# Mus musculus Il6, Interleukin-6

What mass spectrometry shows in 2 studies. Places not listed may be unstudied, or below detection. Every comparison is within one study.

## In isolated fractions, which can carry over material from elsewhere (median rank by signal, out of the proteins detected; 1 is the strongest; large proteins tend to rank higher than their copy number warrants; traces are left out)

• gonadal white adipocytes, culture medium  no. 1900 of 6900 (1 study)

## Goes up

• MutuDC dendritic cell line from mouse; CpG vs mock: quantified only in CpG (n=3)

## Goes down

• medium conditioned for 24 h by gonadal white adipose tissue adipocytes from high-fat-diet-fed mice; medium from Atg7 knockout adipocytes vs medium from wild type adipocytes, both on high-fat diet: 8.6x (n=4)